5576765 CCT-theta, Aedes aegypti

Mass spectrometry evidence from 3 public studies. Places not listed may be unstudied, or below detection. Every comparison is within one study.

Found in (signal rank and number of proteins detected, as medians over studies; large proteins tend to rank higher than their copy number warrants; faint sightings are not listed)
- testis (Aedes aegypti with Wolbachia pipientis) | #130 of 2400 (1 study)
- embryo (Aedes aegypti with Wolbachia pipientis) | #87 of 1000 (1 study)
- Aag-2 cells | #250 of 1400 (1 study)
- Aag-2 cells (Aedes aegypti with Chikungunya virus) | #260 of 1300 (1 study)
- larva | #400 of 860 (1 study)